EMAP-like 1 (eml1), Danio rerio

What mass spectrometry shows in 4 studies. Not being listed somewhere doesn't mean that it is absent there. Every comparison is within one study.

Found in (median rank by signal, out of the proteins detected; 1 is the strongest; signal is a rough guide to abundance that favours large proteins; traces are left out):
larval trunk  rank 1500 of 5700 (1 study)
ventricle  rank 1700 of 5000 (1 study)
PAC2 cells  rank 2200 of 6400 (1 study)
atrium  rank 2000 of 5300 (1 study)
larva  rank 4000 of 6000 (1 study)